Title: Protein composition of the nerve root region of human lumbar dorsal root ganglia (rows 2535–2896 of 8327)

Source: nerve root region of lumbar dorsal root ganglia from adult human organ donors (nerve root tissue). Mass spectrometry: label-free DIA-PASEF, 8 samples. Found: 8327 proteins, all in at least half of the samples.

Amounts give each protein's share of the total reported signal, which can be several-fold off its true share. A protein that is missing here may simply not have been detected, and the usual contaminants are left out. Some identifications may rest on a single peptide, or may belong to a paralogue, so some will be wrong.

- MAP1S [Q66K74]  41 ppm
- PCNP [Q8WW12]  41 ppm
- PTPRS [Q13332]  41 ppm
- ATOX1 [O00244]  41 ppm
- APPL2 [Q8NEU8]  41 ppm
- ARHGEF10 [O15013]  41 ppm
- ERLEC1 [Q96DZ1]  41 ppm
- GAPVD1 [Q14C86]  41 ppm
- ISG15 [P05161]  41 ppm
- IGHV2-70D [A0A0C4DH43]  41 ppm, seen in 6 of 8
- RABIF [P47224]  41 ppm
- NT5DC3 [Q86UY8]  41 ppm
- PEX5L [Q8IYB4]  41 ppm
- MAPK9 [P45984]  41 ppm
- ATG3 [Q9NT62]  41 ppm
- PNPLA6 [Q8IY17]  41 ppm
- UBA2 [Q9UBT2]  41 ppm
- TK2 [O00142]  41 ppm
- SLC2A14 [Q8TDB8]  40 ppm
- SHFL [Q9NUL5]  40 ppm
- PHYHD1 [Q5SRE7]  40 ppm
- HSPB8 [Q9UJY1]  40 ppm
- UBA5 [Q9GZZ9]  40 ppm
- RHBDF1 [Q96CC6]  40 ppm
- AHCYL2 [Q96HN2]  40 ppm
- MRPL15 [Q9P015]  40 ppm
- PRTN3 [P24158]  40 ppm
- AGA [P20933]  40 ppm
- TMEM192 [Q8IY95]  40 ppm
- RBM14 [Q96PK6]  40 ppm
- NEK7 [Q8TDX7]  40 ppm
- CDC42BPA [Q5VT25]  40 ppm
- TBC1D15 [Q8TC07]  40 ppm
- SIGMAR1 [Q99720]  40 ppm
- PDZD2 [O15018]  40 ppm
- CDH24 [Q86UP0]  40 ppm, seen in 5 of 8
- WASHC5 [Q12768]  40 ppm
- GMDS [O60547]  40 ppm
- LPIN1 [Q14693]  40 ppm
- HDAC2 [Q92769]  40 ppm
- FCGRT [P55899]  40 ppm
- PLXNC1 [O60486]  40 ppm
- DLG1 [Q12959]  40 ppm
- PI4KA [P42356]  40 ppm
- IGHV3-15 [A0A0B4J1V0]  40 ppm
- MSL3 [Q8N5Y2]  40 ppm, seen in 7 of 8
- MYEF2 [Q9P2K5]  40 ppm
- PRKG1 [Q13976]  40 ppm
- HBG1 [P69891]  40 ppm
- GFPT1 [Q06210]  40 ppm
- ATP13A1 [Q9HD20]  40 ppm
- EIPR1 [Q53HC9]  40 ppm
- PRPF6 [O94906]  40 ppm
- MTMR11 [A4FU01]  40 ppm
- PTPRC [P08575]  40 ppm
- MPZL1 [O95297]  40 ppm
- KNDC1 [Q76NI1]  40 ppm, seen in 7 of 8
- PREB [Q9HCU5]  40 ppm
- EDF1 [O60869]  40 ppm
- PTER [Q96BW5]  40 ppm
- IGLV1-40 [P01703]  40 ppm
- CALB1 [P05937]  39 ppm
- LNPEP [Q9UIQ6]  39 ppm
- SH3PXD2A [Q5TCZ1]  39 ppm
- THSD4 [Q6ZMP0]  39 ppm
- STAT6 [P42226]  39 ppm
- PALMD [Q9NP74]  39 ppm
- ARL6IP6 [Q8N6S5]  39 ppm
- SRPX [P78539]  39 ppm
- EPS15 [P42566]  39 ppm
- CCS [O14618]  39 ppm
- FARP1 [Q9Y4F1]  39 ppm
- AP3M1 [Q9Y2T2]  39 ppm
- RCC1 [P18754]  39 ppm
- CCDC124 [Q96CT7]  39 ppm
- FSIP2 [Q5CZC0]  39 ppm
- HMOX2 [P30519]  39 ppm
- GLDN [Q6ZMI3]  39 ppm
- HTATSF1 [O43719]  39 ppm
- RAD21 [O60216]  39 ppm
- ADH1C [P00326]  39 ppm
- DNAJA3 [Q96EY1]  39 ppm
- SART3 [Q15020]  39 ppm
- LSM12 [Q3MHD2]  39 ppm
- VPS28 [Q9UK41]  39 ppm
- TBCC [Q15814]  39 ppm
- ATP2B3 [Q16720]  39 ppm
- TM9SF2 [Q99805]  39 ppm
- SLC20A2 [Q08357]  39 ppm
- DNAJC8 [O75937]  39 ppm
- SLC1A4 [P43007]  39 ppm
- DEF6 [Q9H4E7]  39 ppm
- MSRA [Q9UJ68]  39 ppm
- KIAA1217 [Q5T5P2]  39 ppm
- GBA  39 ppm
- PLLP [Q9Y342]  39 ppm
- LSP1 [P33241]  39 ppm
- USP7 [Q93009]  39 ppm
- HSP90B2P [Q58FF3]  39 ppm
- POFUT1 [Q9H488]  39 ppm
- BLMH [Q13867]  39 ppm
- PDGFRA [P16234]  39 ppm
- CAD [P27708]  39 ppm
- MAP2K4 [P45985]  39 ppm
- TPST1 [O60507]  39 ppm
- PSPH [P78330]  39 ppm
- PECAM1 [P16284]  39 ppm
- LZTFL1 [Q9NQ48]  38 ppm
- VPS11 [Q9H270]  38 ppm
- GOLPH3 [Q9H4A6]  38 ppm
- IGF2BP1 [Q9NZI8]  38 ppm
- MFGE8 [Q08431]  38 ppm
- PGP [A6NDG6]  38 ppm
- HCFC1 [P51610]  38 ppm
- IGLV2-14 [P01704]  38 ppm
- SNED1 [Q8TER0]  38 ppm
- NHP2 [Q9NX24]  38 ppm
- DDX23 [Q9BUQ8]  38 ppm
- COX6B1 [P14854]  38 ppm
- RPE [Q96AT9]  38 ppm
- DOCK9 [Q9BZ29]  38 ppm
- TNPO3 [Q9Y5L0]  38 ppm
- BRD1 [O95696]  38 ppm
- SRSF5 [Q13243]  38 ppm
- AGL [P35573]  38 ppm
- MVK [Q03426]  38 ppm
- TTC1 [Q99614]  38 ppm
- STAU1 [O95793]  38 ppm
- NUMBL [Q9Y6R0]  38 ppm
- HK2 [P52789]  38 ppm
- CPSF6 [Q16630]  38 ppm
- RAC2 [P15153]  38 ppm
- ABCF1 [Q8NE71]  38 ppm
- BSCL2 [Q96G97]  38 ppm
- AP3D1 [O14617]  38 ppm
- CAMK1 [Q14012]  38 ppm
- GUSB [P08236]  38 ppm
- STAT2 [P52630]  38 ppm
- FNBP1 [Q96RU3]  38 ppm
- BCAT1 [P54687]  38 ppm
- MICOS13 [Q5XKP0]  38 ppm
- SRGAP1 [Q7Z6B7]  38 ppm
- CHI3L1 [P36222]  38 ppm
- SLC25A22 [Q9H936]  38 ppm
- COX5A [P20674]  38 ppm
- TMPRSS5 [Q9H3S3]  38 ppm
- PAIP1 [Q9H074]  38 ppm
- SH3GL2 [Q99962]  38 ppm
- USP10 [Q14694]  38 ppm
- MTMR2 [Q13614]  38 ppm
- PLCG1 [P19174]  38 ppm
- PACSIN1 [Q9BY11]  38 ppm
- UBR4 [Q5T4S7]  38 ppm
- IDH3G [P51553]  38 ppm
- IGBP1 [P78318]  38 ppm
- RPA3 [P35244]  38 ppm
- FAM162A [Q96A26]  37 ppm
- TOP2B [Q02880]  37 ppm
- PMPCB [O75439]  37 ppm
- EXOC3 [O60645]  37 ppm
- TIA1 [P31483]  37 ppm
- EIF3H [O15372]  37 ppm
- ECHDC2 [Q86YB7]  37 ppm
- KPNA6 [O60684]  37 ppm
- SCRN2 [Q96FV2]  37 ppm
- GSK3B [P49841]  37 ppm
- PPP5C [P53041]  37 ppm
- UBLCP1 [Q8WVY7]  37 ppm
- GCN1 [Q92616]  37 ppm
- NUP98 [P52948]  37 ppm
- MPC2 [O95563]  37 ppm
- EEF1E1 [O43324]  37 ppm
- HMGCS1 [Q01581]  37 ppm
- RTCA [O00442]  37 ppm
- DNAJC11 [Q9NVH1]  37 ppm
- RHOT1 [Q8IXI2]  37 ppm
- CCAR1 [Q8IX12]  37 ppm
- FKBP8 [Q14318]  37 ppm
- SNRPA [P09012]  37 ppm
- PPP1R21 [Q6ZMI0]  37 ppm
- CHMP2B [Q9UQN3]  37 ppm
- PRKRA [O75569]  37 ppm
- CAMKK2 [Q96RR4]  37 ppm
- AAMDC [Q9H7C9]  37 ppm
- HSPBP1 [Q9NZL4]  37 ppm
- SNAP23 [O00161]  37 ppm
- RAB30 [Q15771]  37 ppm
- PLPP1 [O14494]  37 ppm
- CHMP3 [Q9Y3E7]  37 ppm
- DPYSL4 [O14531]  37 ppm
- MTHFD1L [Q6UB35]  37 ppm
- CBR4 [Q8N4T8]  37 ppm
- MEST [Q5EB52]  37 ppm
- TSPAN9 [O75954]  37 ppm
- PUDP [Q08623]  37 ppm
- PTGES [O14684]  37 ppm
- TRIM21 [P19474]  37 ppm
- NT5DC1 [Q5TFE4]  37 ppm
- VPS25 [Q9BRG1]  37 ppm
- CHMP5 [Q9NZZ3]  37 ppm
- MYO5A [Q9Y4I1]  37 ppm
- PPIE [Q9UNP9]  37 ppm
- NDUFB5 [O43674]  37 ppm
- SEC62 [Q99442]  36 ppm
- CLIP1 [P30622]  36 ppm
- DLGAP4 [Q9Y2H0]  36 ppm
- ZNF512 [Q96ME7]  36 ppm
- RIDA [P52758]  36 ppm
- TAOK1 [Q7L7X3]  36 ppm
- MOXD1 [Q6UVY6]  36 ppm
- TBCA [O75347]  36 ppm
- LACTB2 [Q53H82]  36 ppm
- SMAD2 [Q15796]  36 ppm
- DIP2A [Q14689]  36 ppm
- ISOC2 [Q96AB3]  36 ppm
- SON [P18583]  36 ppm
- RETSAT [Q6NUM9]  36 ppm
- CSNK1A1 [P48729]  36 ppm
- AMDHD2 [Q9Y303]  36 ppm
- SYVN1 [Q86TM6]  36 ppm
- RELA [Q04206]  36 ppm
- FMR1 [Q06787]  36 ppm
- THYN1 [Q9P016]  36 ppm
- NADK2 [Q4G0N4]  36 ppm
- C18orf63 [Q68DL7]  36 ppm, seen in 7 of 8
- GLYR1 [Q49A26]  36 ppm
- WDR82 [Q6UXN9]  36 ppm
- RBBP7 [Q16576]  36 ppm
- ARVCF [O00192]  36 ppm
- PDPR [Q8NCN5]  36 ppm
- RBM12 [Q9NTZ6]  36 ppm
- CC2D1A [Q6P1N0]  36 ppm
- EIF2AK2 [P19525]  36 ppm
- NDUFAF4 [Q9P032]  36 ppm
- SERINC1 [Q9NRX5]  36 ppm
- FCGR3A [P08637]  36 ppm
- RENBP [P51606]  36 ppm
- ABR [Q12979]  36 ppm
- GMPPA [Q96IJ6]  36 ppm
- MAVS [Q7Z434]  36 ppm
- BAZ1B [Q9UIG0]  36 ppm
- NRCAM [Q92823]  36 ppm
- PDE6D [O43924]  36 ppm
- HCK [P08631]  36 ppm
- MMS19 [Q96T76]  36 ppm
- YAP1 [P46937]  36 ppm
- RAB3D [O95716]  36 ppm
- SLC9A3R2  36 ppm
- CLPP [Q16740]  36 ppm
- FOLR2 [P14207]  36 ppm
- NFKB1 [P19838]  36 ppm
- DGKH [Q86XP1]  36 ppm
- IGLV2-8 [P01709]  36 ppm
- NEK1 [Q96PY6]  36 ppm
- ANGPTL2 [Q9UKU9]  36 ppm
- UBQLN1 [Q9UMX0]  36 ppm
- OAS3 [Q9Y6K5]  36 ppm
- EEFSEC [P57772]  36 ppm
- IRGQ [Q8WZA9]  36 ppm
- LMOD1 [P29536]  36 ppm
- RTKN [Q9BST9]  35 ppm
- CPT2 [P23786]  35 ppm
- PRRC1 [Q96M27]  35 ppm
- EXOC2 [Q96KP1]  35 ppm
- ETFDH [Q16134]  35 ppm
- VPS16 [Q9H269]  35 ppm
- RBP1 [P09455]  35 ppm
- SNAP91 [O60641]  35 ppm
- HTRA1 [Q92743]  35 ppm
- CD200 [P41217]  35 ppm
- PRUNE1 [Q86TP1]  35 ppm
- COBLL1 [Q53SF7]  35 ppm
- PCYT1A [P49585]  35 ppm
- ATP6V1D [Q9Y5K8]  35 ppm
- DERL2 [Q9GZP9]  35 ppm
- MTMR6 [Q9Y217]  35 ppm
- REEP1 [Q9H902]  35 ppm
- SNAP25 [P60880]  35 ppm
- TIMM44 [O43615]  35 ppm
- LSS [P48449]  35 ppm
- SMARCC2 [Q8TAQ2]  35 ppm
- MECR [Q9BV79]  35 ppm
- SRPRA [P08240]  35 ppm
- ZC3HAV1 [Q7Z2W4]  35 ppm
- IDI1 [Q13907]  35 ppm
- GPAA1 [O43292]  35 ppm
- YEATS2 [Q9ULM3]  35 ppm
- PYGM [P11217]  35 ppm
- PTPRG [P23470]  35 ppm
- BABAM1 [Q9NWV8]  35 ppm
- C1orf198 [Q9H425]  35 ppm
- NDUFB9 [Q9Y6M9]  35 ppm
- DNAJB4 [Q9UDY4]  35 ppm
- YTHDF1 [Q9BYJ9]  35 ppm
- TTC28 [Q96AY4]  35 ppm
- GNPDA2 [Q8TDQ7]  35 ppm
- TANGO2 [Q6ICL3]  35 ppm
- KHDRBS3 [O75525]  35 ppm
- MBLAC2 [Q68D91]  35 ppm
- ZNF185 [O15231]  35 ppm
- F12 [P00748]  35 ppm
- MAP3K4 [Q9Y6R4]  35 ppm
- OLFML2A [Q68BL7]  35 ppm
- KIF3A [Q9Y496]  35 ppm
- FKBP9 [O95302]  35 ppm
- RAB3A [P20336]  35 ppm
- TXNRD2 [Q9NNW7]  35 ppm
- PHF5A [Q7RTV0]  35 ppm
- INPP5A [Q14642]  35 ppm
- GOLGA4 [Q13439]  35 ppm
- BMS1 [Q14692]  35 ppm
- MYO1E [Q12965]  35 ppm
- CEMIP2 [Q9UHN6]  35 ppm
- ABI2 [Q9NYB9]  35 ppm
- NUP133 [Q8WUM0]  35 ppm
- IGF2R [P11717]  35 ppm
- SRP72 [O76094]  35 ppm
- CTPS2 [Q9NRF8]  34 ppm
- CPVL [Q9H3G5]  34 ppm
- SPRYD4 [Q8WW59]  34 ppm
- VPS13C [Q709C8]  34 ppm
- ACAA1 [P09110]  34 ppm
- PWP1 [Q13610]  34 ppm
- GDAP1 [Q8TB36]  34 ppm
- MTR [Q99707]  34 ppm
- NAA15 [Q9BXJ9]  34 ppm
- SEMA7A [O75326]  34 ppm
- CCDC9 [Q9Y3X0]  34 ppm
- NFU1 [Q9UMS0]  34 ppm
- PKP2 [Q99959]  34 ppm
- EPS15L1 [Q9UBC2]  34 ppm
- RASA1 [P20936]  34 ppm
- AKAP13 [Q12802]  34 ppm
- UBE2F [Q969M7]  34 ppm
- NAPRT [Q6XQN6]  34 ppm
- SBF2 [Q86WG5]  34 ppm
- GCLC [P48506]  34 ppm
- FLII [Q13045]  34 ppm
- SLC16A3 [O15427]  34 ppm
- DDX58  34 ppm
- PRXL2B [Q8TBF2]  34 ppm
- RHOT2 [Q8IXI1]  34 ppm
- TSC22D4 [Q9Y3Q8]  34 ppm
- VASP [P50552]  34 ppm
- NEK9 [Q8TD19]  34 ppm
- CPN1 [P15169]  34 ppm
- NDRG4 [Q9ULP0]  34 ppm
- SPR [P35270]  34 ppm
- NRP1 [O14786]  34 ppm
- IGHV6-1 [A0A0B4J1U7]  34 ppm, seen in 7 of 8
- UBE2E2 [Q96LR5]  34 ppm
- CLASP2 [O75122]  34 ppm
- DHX16 [O60231]  34 ppm
- LGI3 [Q8N145]  34 ppm
- NRAS [P01111]  34 ppm
- OMD [Q99983]  34 ppm
- SEC11C [Q9BY50]  34 ppm
- COASY [Q13057]  34 ppm
- UBE2Q1 [Q7Z7E8]  34 ppm
- ABCF2 [Q9UG63]  34 ppm
- RABGAP1 [Q9Y3P9]  34 ppm
- ALDH1L2 [Q3SY69]  34 ppm